**Arabidopsis thaliana At3g26760 (Alcohol dehydrogenase-like protein) [AT3G26760]**

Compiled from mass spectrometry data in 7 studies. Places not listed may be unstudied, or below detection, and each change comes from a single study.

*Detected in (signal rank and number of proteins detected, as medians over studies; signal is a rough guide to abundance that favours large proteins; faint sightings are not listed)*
- root | no. 2800 of 7100 (4 studies, 1100 to 3200)
- seedling | no. 2800 of 6100 (2 studies, 2100 to 3500)

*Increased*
- carbon starvation vs control with carbon, in Arabidopsis thaliana Col-0 plants: 1.8x (n=4)
- nitrogen starvation vs control with nitrogen, in Arabidopsis thaliana Col-0 plants: 2.1x (n=4)
- nitrogen starvation vs control with nitrogen, in atg5 knockout, in Arabidopsis thaliana plants: 2x (n=4)
- carbon starvation vs control with carbon, in atg7 knockout, in Arabidopsis thaliana plants: 1.7x (n=4)
- nitrogen starvation vs control with nitrogen, in atg8 nine-gene mutant, in Arabidopsis thaliana plants: 1.6x (n=4)

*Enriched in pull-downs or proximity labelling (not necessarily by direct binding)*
- CASP1-TurboID vs cytosolic TurboID, in streptavidin pull-downs from roots of Arabidopsis thaliana seedlings fed biotin: quantified only in CASP1-TurboID (n=3)